**Proteins co-purifying with HA-tagged Toxoplasma gondii HCE1 from infected human foreskin fibroblasts**

HCE1 (TGGT1_239010) is a Toxoplasma gondii dense granule effector that is exported from the parasitophorous vacuole in a MYR1-dependent way into the host cell nucleus, where it drives expression of E2F target genes such as cyclin E. Human foreskin fibroblasts were infected for 24 hours with RH-strain parasites lacking HCE1 but complemented with a C-terminally HA-tagged copy, and anti-HA beads were used to pull down the tagged protein and its partners. Fibroblasts infected with untagged RH parasites and processed the same way served as the control for proteins that bind the beads nonspecifically. One of the two pull-downs included a sonication step to break weak interactions and release membrane-trapped material.

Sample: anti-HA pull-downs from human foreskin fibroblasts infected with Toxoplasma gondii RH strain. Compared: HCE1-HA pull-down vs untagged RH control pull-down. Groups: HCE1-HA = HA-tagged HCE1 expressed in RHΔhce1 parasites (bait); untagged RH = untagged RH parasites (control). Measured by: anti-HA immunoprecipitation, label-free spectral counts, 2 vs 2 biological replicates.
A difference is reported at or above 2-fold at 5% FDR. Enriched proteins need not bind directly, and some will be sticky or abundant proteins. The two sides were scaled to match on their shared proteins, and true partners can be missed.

Of 739 proteins compared, 10 were enriched.

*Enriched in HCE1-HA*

| Symbol | Description | Fold change | Consistent replicates |
| --- | --- | --- | --- |
| TGGT1_239010 | Uncharacterized protein | 29× | 2/2 |

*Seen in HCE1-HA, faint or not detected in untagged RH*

| Symbol | Protein | Matched species | Replicates detected |
| --- | --- | --- | --- |
| TGGT1_228170 | Inner membrane complex protein IMC2A | Toxoplasma gondii | 2/2 |
| TFDP1 | Transcription factor Dp-1 | Homo sapiens | 2/2 |
| TGGT1_270320 | protein-serine/threonine phosphatase | Toxoplasma gondii | 2/2 |
| TGGT1_254470 | Transmembrane protein | Toxoplasma gondii | 2/2 |
| TGGT1_231960 | Putative omega secalin | Toxoplasma gondii | 2/2 |
| TGGT1_204340 | Transmembrane protein | Toxoplasma gondii | 2/2 |
| TGGT1_304955 | Serine/threonine specific protein phosphatase | Toxoplasma gondii | 2/2 |
| E2F3 | Transcription factor E2F3 | Homo sapiens | 2/2 |
| TGGT1_258462 | Transmembrane protein | Toxoplasma gondii | 2/2 |

Besides the HCE1 bait itself, the host transcription factor partners DP1 (TFDP1) and E2F3 stand out. These belong to the complex that controls cyclin E transcription, which fits the effector's nuclear role. Many of the other enriched proteins come from the parasite, including phosphatases and transmembrane proteins; much of HCE1 sits in the dense granules and vacuole before export, so these may reflect proximity there rather than direct binding.